== REEP5 (Receptor expression-enhancing protein 5) in Homo sapiens (entries 1 to 260 of 1043) ==

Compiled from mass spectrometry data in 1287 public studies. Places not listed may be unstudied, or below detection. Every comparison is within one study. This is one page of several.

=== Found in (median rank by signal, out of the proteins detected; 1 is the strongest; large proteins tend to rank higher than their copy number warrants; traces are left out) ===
chorionic villus; rank 39 of 680 (1 study)
MDA-MB-415 cells; rank 120 of 4000 (1 study)
microglia; rank 270 of 7200 (1 study)
HCC1937 cells; rank 230 of 4100 (1 study)
CuFi-5 cells; rank 230 of 3700 (1 study)
differentiated neural progenitor cells; rank 290 of 5900 (1 study)
astrocytes (Homo sapiens with Severe acute respiratory syndrome coronavirus 2); rank 320 of 5600 (1 study)
IMR-90 cells; rank 380 of 7500 (1 study)
iPSC-derived dopaminergic neurons; rank 420 of 8800 (1 study)
BLM cells; rank 430 of 7700 (1 study)
synovial membrane; rank 410 of 7000 (1 study)
pericytes; rank 410 of 6500 (1 study)
iPSC-derived retinal pigment epithelium; rank 450 of 7600 (1 study)
OKF6/TERT1 cells; rank 340 of 4100 (1 study)
PEO1 cells; rank 420 of 6300 (1 study)
glioma stem cells; rank 450 of 7000 (3 studies, 220 to 670)
proximal tubular epithelial cells; rank 430 of 6400 (1 study)
astrocytes (Homo sapiens with Human immunodeficiency virus 1 with Severe acute respiratory syndrome coronavirus 2); rank 410 of 5600 (1 study)
SK-MEL-147 cells; rank 500 of 8000 (1 study)
CD4+ CAR-T cells; rank 400 of 5100 (1 study)
exocrine pancreas; rank 440 of 5800 (2 studies, 250 to 630)
pericytes (Homo sapiens with Human immunodeficiency virus 1 with Severe acute respiratory syndrome coronavirus 2); rank 470 of 6500 (1 study)
pericytes (Homo sapiens with Severe acute respiratory syndrome coronavirus 2); rank 470 of 6500 (1 study)
endothelial colony forming cells; rank 530 of 8300 (1 study)
left atrium; rank 420 of 5300 (1 study)
muscle-tendon tissue; rank 320 of 3000 (1 study)
valve interstitial cells; rank 510 of 7600 (1 study)
HMEC-1 cells; rank 360 of 3300 (1 study)
temporal artery; rank 410 of 4200 (1 study)
patient-derived glioblastoma cells; rank 400 of 4100 (1 study)
SK-BR-3 cells; rank 490 of 5600 (3 studies, 470 to 1500)
mature monocyte-derived dendritic cells; rank 400 of 3800 (1 study)
intracellular in epithelial cells (Pseudomonas aeruginosa with Homo sapiens); rank 440 of 4200 (1 study)
monocyte-derived mature dendritic cells; rank 430 of 3900 (1 study)
interventricular septum; rank 510 of 5400 (1 study)
prostate cancer cells; rank 590 of 7100 (3 studies, 560 to 2700)
articular chondrocytes; rank 600 of 7200 (1 study)
lymphoma cell lines; rank 680 of 9100 (1 study)
temporal cortex; rank 490 of 4800 (2 studies, 490 to 500)
143B cells; rank 480 of 4500 (1 study)
dorsolateral prefrontal cortex; rank 380 of 2800 (1 study)
Ishikawa cells; rank 530 of 5400 (2 studies, 370 to 700)
iPSC-derived midbrain dopaminergic neurons; rank 610 of 6800 (2 studies, 440 to 770)
OVCAR-3 cells; rank 690 of 8700 (2 studies, 440 to 940)
anterior lens capsule; rank 560 of 5500 (1 study)
Calu-3 cells; rank 660 of 7400 (2 studies, 280 to 1000)
LGG275 astrocytoma cells; rank 560 of 5300 (1 study)
monocyte-derived mature dendritic cells (Homo sapiens with Human alphaherpesvirus 1); rank 480 of 3900 (1 study)
differentiated neurons; rank 440 of 3200 (1 study)
amniotic fluid cells; rank 400 of 2700 (1 study)
heart; rank 500 of 4200 (3 studies, 390 to 860)
SeAx cells; rank 460 of 3500 (1 study)
T47D cells; rank 510 of 4300 (8 studies, middle half 240 to 780)
occipital artery; rank 520 of 4200 (1 study)
mature monocyte-derived dendritic cells (Homo sapiens with human herpesvirus 1); rank 490 of 3800 (1 study)
LS1034 cells; rank 710 of 7900 (1 study)
N/TERT-1 keratinocytes; rank 670 of 6900 (1 study)
skin mast cells; rank 440 of 2900 (1 study)
3D bone model; rank 480 of 3300 (1 study)
Capan-2 cells; rank 580 of 4900 (1 study)
placenta barrier model; rank 690 of 7000 (1 study)
monocyte-derived macrophages; rank 540 of 4300 (9 studies, middle half 480 to 980)
iPSC-derived astrocytes (Homo sapiens with JC polyomavirus); rank 730 of 7600 (1 study)
monocyte-derived mature dendritic cells (Homo sapiens with Human alphaherpesvirus 2); rank 530 of 3900 (1 study)
hepatic stellate cells; rank 680 of 6400 (1 study)
HMy2.C1R cells; rank 760 of 7700 (1 study)
ABC-1 cells; rank 500 of 3300 (1 study)
monocyte-derived dendritic cells; rank 400 of 2100 (1 study)
blood outgrowth endothelial cells; rank 800 of 8300 (1 study)
right atrium; rank 640 of 5200 (2 studies, 480 to 790)
mature monocyte-derived dendritic cells (Homo sapiens with human herpesvirus 2); rank 540 of 3800 (1 study)
KGN cells; rank 560 of 4100 (3 studies, 510 to 930)
HLE-B3 cells; rank 600 of 4600 (1 study)
colon goblet cells; rank 730 of 6800 (1 study)
dermal fibroblasts; rank 660 of 5300 (10 studies, middle half 480 to 730)
neurons; rank 680 of 5800 (1 study)
H441 cells; rank 790 of 7600 (3 studies, 260 to 1100)
left ventricle; rank 640 of 5000 (5 studies, 440 to 930)
liver endothelial cells; rank 840 of 8400 (1 study)
adipose tissue mast cells; rank 500 of 3000 (1 study)
sperm; rank 580 of 4000 (7 studies, 390 to 1200)
thoracic aorta; rank 760 of 6800 (1 study)
OMM2.5 cells; rank 530 of 3400 (1 study)
SK-OV-3 cells; rank 640 of 4800 (3 studies, 430 to 1300)
pancreatic tumor; rank 820 of 7600 (3 studies, 690 to 930)
LPS141 cells; rank 770 of 6600 (1 study)
SK-MEL-28 cells; rank 790 of 7000 (2 studies, 770 to 820)
double-positive cells; rank 720 of 5800 (1 study)
MCF7 cells; rank 620 of 4200 (33 studies, middle half 420 to 1100)
head and neck squamous cell carcinoma tumor; rank 910 of 9200 (1 study)
cholangiocytes; rank 830 of 7500 (1 study)
kidney tubular epithelial cells; rank 920 of 9200 (1 study)
patient-derived tumoroids; rank 780 of 6600 (1 study)
low-grade serous ovarian carcinoma cell lines; rank 720 of 5500 (1 study)
WI-38 cells; rank 490 of 2500 (1 study)
right atrial appendage; rank 610 of 3900 (1 study)
osteoblasts; rank 820 of 7100 (1 study)
liver sinusoidal endothelial cells; rank 810 of 6800 (1 study)
hippocampal graft (Homo sapiens with Mus musculus); rank 860 of 7600 (1 study)
myoblasts (Homo sapiens with Zika virus); rank 570 of 3300 (1 study)
SK-MEL-2 cells; rank 800 of 6600 (1 study)
cardiac endothelial cells; rank 910 of 8400 (1 study)
A549 cells (Homo sapiens with Influenza A virus); rank 850 of 7100 (4 studies, 150 to 1700)
lung endothelial cells; rank 940 of 8500 (1 study)
infrarenal aorta; rank 490 of 2300 (1 study)
HPAF-II cells; rank 530 of 2700 (3 studies, 330 to 1200)
LX-2 cells; rank 870 of 7300 (2 studies, 810 to 940)
T24 cells; rank 820 of 6400 (2 studies, 720 to 920)
hippocampus; rank 660 of 4100 (3 studies, 420 to 1100)
NCI-H2030 cells; rank 770 of 5600 (2 studies, 550 to 990)
amnion; rank 470 of 2100 (1 study)
olfactory mucosa; rank 600 of 3300 (1 study)
prostate cancer organoids; rank 880 of 7100 (1 study)
A549-ACE2 cells (Homo sapiens with Severe acute respiratory syndrome-related coronavirus); rank 790 of 5700 (1 study)
OV231 cells; rank 890 of 7200 (1 study)
kidney endothelial cells; rank 970 of 8500 (1 study)
adrenal gland; rank 840 of 6300 (3 studies, 480 to 1500)
iPSC-derived macrophages; rank 710 of 4500 (4 studies, 490 to 1900)
cultured cancer cells; rank 970 of 8300 (1 study)
hepatocyte-like cells; rank 610 of 3300 (1 study)
synovial fibroblasts; rank 680 of 4100 (2 studies, 570 to 800)
iPSC-derived astrocytes; rank 890 of 6800 (4 studies, 590 to 2200)
NCI-H292 cells; rank 830 of 6000 (1 study)
RD cells; rank 950 of 7700 (2 studies, 940 to 970)
dermal lymphatic endothelial cells; rank 740 of 4600 (1 study)
RERF-LC-KJ cells; rank 620 of 3300 (1 study)
neutrophils; rank 580 of 2900 (5 studies, 320 to 1000)
sputum; rank 560 of 2600 (1 study)
intermediate monocytes; rank 710 of 4100 (1 study)
OVSAHO cells; rank 780 of 5000 (1 study)
skin organoid epidermis; rank 940 of 7100 (1 study)
Mast97 cells; rank 1000 of 8700 (1 study)
blood; rank 650 of 3400 (1 study)
pancreatic ductal adenocarcinoma cells; rank 420 of 1400 (1 study)
hepatocyte spheroids; rank 640 of 3200 (3 studies, 550 to 710)
aortic endothelial cells; rank 880 of 6100 (2 studies, 800 to 960)
HSMM-C3 cells; rank 720 of 4100 (1 study)
BT-20 cells; rank 880 of 6000 (2 studies, 500 to 1300)
iPSC-derived microglia; rank 780 of 4800 (4 studies, 440 to 1400)
RPTEC/TERT1 cells; rank 720 of 4000 (1 study)
liver microtissues; rank 410 of 1300 (1 study)
H4 neuroglioma cells; rank 670 of 3500 (1 study)
brain endothelial cells; rank 1100 of 8500 (1 study)
CaOV3 cells; rank 810 of 5000 (1 study)
HUVEC; rank 920 of 6300 (6 studies, 510 to 2100)
lung; rank 670 of 3400 (9 studies, middle half 490 to 870)
pancreatic ductal adenocarcinoma xenograft (Homo sapiens with Mus musculus); rank 610 of 2800 (1 study)
iPSC-derived cardiomyocytes; rank 900 of 6000 (5 studies, 200 to 1700)
aortic valve; rank 720 of 3800 (1 study)
cerebellum; rank 720 of 3700 (4 studies, 380 to 2500)
hepatocytes; rank 700 of 3500 (7 studies, 430 to 980)
gingival epithelial cells; rank 400 of 1100 (1 study)
primary hepatocytes; rank 830 of 4900 (3 studies, 580 to 1000)
myotubes; rank 600 of 2500 (3 studies, 480 to 670)
Huh7 cells; rank 1000 of 7300 (10 studies, middle half 740 to 1200)
NB1 cells; rank 1100 of 8300 (2 studies, 790 to 1400)
coronary artery smooth muscle cells; rank 720 of 3600 (2 studies, 570 to 870)
limbal epithelial stem cells; rank 770 of 4100 (1 study)
bronchial epithelial cells; rank 730 of 3700 (3 studies, 440 to 1500)
podocytes; rank 620 of 2700 (2 studies, 540 to 700)
epidermal keratinocytes; rank 710 of 3400 (2 studies, 640 to 770)
colon submucosa/wall; rank 670 of 3000 (1 study)
JHOC-5 cells; rank 1000 of 6900 (2 studies, 840 to 1200)
nasal epithelium ALI culture; rank 800 of 4300 (1 study)
LS174T cells; rank 950 of 6000 (1 study)
kidney cortex; rank 840 of 4600 (2 studies, 600 to 1100)
left ventricle myocardium; rank 640 of 2700 (2 studies, 610 to 680)
CD8+ T cell clones; rank 660 of 2800 (1 study)
fibroblasts (Homo sapiens with Human betaherpesvirus 5); rank 1000 of 6900 (1 study)
ovarian tumor; rank 1100 of 7300 (3 studies, 750 to 2000)
brainstem; rank 790 of 4000 (1 study)
heart left ventricle; rank 820 of 4300 (4 studies, 270 to 1500)
A549 cells; rank 990 of 6300 (28 studies, middle half 780 to 1400)
frontal lobe; rank 680 of 3000 (1 study)
MFM223 and MDA-MB-231 cells; rank 1000 of 6900 (1 study)
SF188 cells; rank 670 of 2800 (1 study)
T cells; rank 800 of 4000 (7 studies, 540 to 1600)
keratinocytes; rank 820 of 4100 (6 studies, 210 to 1900)
placental villi; rank 730 of 3200 (1 study)
frontal cortex; rank 760 of 3500 (6 studies, 130 to 2100)
substantia nigra; rank 890 of 4800 (3 studies, 870 to 1200)
MRC-5 cells (Homo sapiens with Simian adenovirus Y25 with Severe acute respiratory syndrome coronavirus 2); rank 990 of 5900 (1 study)
distal colon; rank 510 of 1600 (1 study)
bone marrow mesenchymal stromal cells; rank 900 of 4800 (2 studies, 860 to 940)
macrophages; rank 790 of 3600 (2 studies, 610 to 960)
nasal epithelium ALI culture (Homo sapiens with Severe acute respiratory syndrome coronavirus 2); rank 860 of 4300 (1 study)
colorectal tumor; rank 940 of 5100 (4 studies, 730 to 1800)
HFF-1 cells; rank 910 of 4700 (4 studies, 280 to 2100)
cancer-associated fibroblasts; rank 1100 of 6700 (2 studies)
RMG-1 cells; rank 670 of 2500 (1 study)
liver; rank 930 of 4900 (15 studies, middle half 700 to 1100)
HEK293T cells (Homo sapiens with Severe acute respiratory syndrome coronavirus 2); rank 970 of 5200 (1 study)
A431 cells; rank 1100 of 6200 (4 studies, 520 to 2500)
HPNE cells; rank 950 of 4900 (1 study)
myoblasts; rank 700 of 2700 (2 studies, 690 to 700)
proximal colon; rank 540 of 1600 (1 study)
EA.hy926 cells; rank 1200 of 7900 (2 studies, 700 to 1700)
mesangial cells; rank 1100 of 6800 (1 study)
hepatic progenitor cells; rank 790 of 3400 (1 study)
telencephalic organoids; rank 1100 of 5900 (1 study)
urothelial cells; rank 1200 of 7500 (1 study)
glomeruli; rank 850 of 3800 (2 studies, 780 to 920)
Calu-3 cells (Homo sapiens with Severe acute respiratory syndrome coronavirus 2); rank 1200 of 7400 (4 studies, 470 to 1400)
myocardium; rank 740 of 2800 (1 study)
skin tumor; rank 1100 of 6500 (1 study)
Ewing sarcoma cells; rank 1200 of 7300 (1 study)
pancreatic islets; rank 950 of 4700 (3 studies, 830 to 1000)
LS180 cells; rank 1500 of 11000 (1 study)
CHME3 cells; rank 860 of 3800 (1 study)
Panc 10.05 cells; rank 1000 of 5500 (1 study)
SNU-423 cells; rank 1100 of 6600 (1 study)
SW480 cells; rank 1200 of 6700 (8 studies, middle half 800 to 1500)
blood neutrophils; rank 830 of 3500 (10 studies, middle half 470 to 1100)
induced hepatocytes; rank 1100 of 5900 (1 study)
infected red blood cells (Plasmodium falciparum with Homo sapiens); rank 620 of 1900 (1 study)
TT cells; rank 1300 of 8100 (1 study)
prefrontal cortex; rank 580 of 1600 (3 studies, 520 to 860)
Panc-1 cells; rank 1100 of 6200 (6 studies, 560 to 1500)
subcutaneous adipose tissue; rank 800 of 3100 (4 studies, 520 to 1600)
pancreatic cancer cell lines; rank 850 of 3500 (1 study)
soleus muscle; rank 980 of 4700 (2 studies, 620 to 1400)
MRC-5 cells; rank 860 of 3500 (3 studies, 710 to 900)
BEAS-2B cells; rank 1000 of 5100 (2 studies, 590 to 1500)
VCaP cells; rank 1200 of 6300 (2 studies, 630 to 1700)
KCNR cells; rank 1400 of 8700 (1 study)
melanoma tumor; rank 760 of 2700 (1 study)
skin-derived mast cells; rank 930 of 4100 (1 study)
pancreatic neuroendocrine neoplasm; rank 1200 of 7000 (1 study)
urothelial cells (Homo sapiens with BK polyomavirus); rank 1300 of 7500 (1 study)
bladder cancer cell lines; rank 1000 of 4900 (1 study)
ascending colon; rank 700 of 2300 (1 study)
monocytes (Homo sapiens with Zika virus); rank 790 of 2800 (1 study)
glioblastoma tumor; rank 830 of 3100 (1 study)
BT12 cells; rank 720 of 2400 (1 study)
DAOY cells; rank 1100 of 5900 (2 studies, 970 to 1300)
lymph node; rank 670 of 2000 (1 study)
A549-ACE2 cells (Homo sapiens with Severe acute respiratory syndrome coronavirus 2); rank 1100 of 5700 (3 studies, 810 to 1600)
lung microvascular endothelial cells; rank 1000 of 4600 (1 study)
jejunal enteroids; rank 1200 of 6700 (1 study)
SU.86.86 cells; rank 1300 of 7900 (1 study)
BJ fibroblasts; rank 750 of 2500 (1 study)
MAST109 cells; rank 1400 of 8700 (1 study)
liver metastasis; rank 1300 of 7000 (1 study)
right ventricle myocardium; rank 770 of 2600 (1 study)
A549-ACE2 cells; rank 1100 of 5700 (3 studies, 740 to 1600)
OSU-CLL cells; rank 440 of 840 (1 study)
bone marrow plasma cells; rank 1100 of 4900 (2 studies, 200 to 1900)
liver spheroids; rank 920 of 3700 (2 studies, 420 to 1400)
intestine; rank 700 of 2200 (1 study)
KM12L4a cells; rank 1100 of 5600 (1 study)
WM239A cells; rank 1300 of 7200 (1 study)
HEK293 cells; rank 1200 of 6200 (42 studies, middle half 820 to 1600)
LNCaP AI cells; rank 1300 of 6700 (1 study)
HaCaT cells; rank 1100 of 4900 (6 studies, 460 to 2000)
pancreatic stellate cells; rank 810 of 2800 (2 studies, 760 to 860)
HepG2 cells; rank 1200 of 6200 (19 studies, middle half 950 to 1900)
transplanted colon organoids; rank 1100 of 4700 (1 study)
NIH:OVCAR-3 cells; rank 1100 of 4900 (1 study)
midbrain organoids; rank 1200 of 6300 (1 study)
platelets; rank 890 of 3300 (4 studies, 370 to 1300)